Title: I79_015863 Fibroblast growth factor in Cricetulus griseus

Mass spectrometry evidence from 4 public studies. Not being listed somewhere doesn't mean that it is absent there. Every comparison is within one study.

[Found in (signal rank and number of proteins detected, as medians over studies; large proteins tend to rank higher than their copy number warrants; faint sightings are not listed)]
V79 cells	no. 900 of 2200 (1 study)
CHO-K1 cells	no. 1900 of 5000 (2 studies, 810 to 2900)
CHO-K1GS cells	no. 1900 of 4700 (1 study)

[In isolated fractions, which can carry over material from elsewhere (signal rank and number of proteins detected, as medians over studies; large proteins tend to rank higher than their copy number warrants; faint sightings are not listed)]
CHO cells, subcellular fractions pooled	no. 1100 of 4600 (1 study)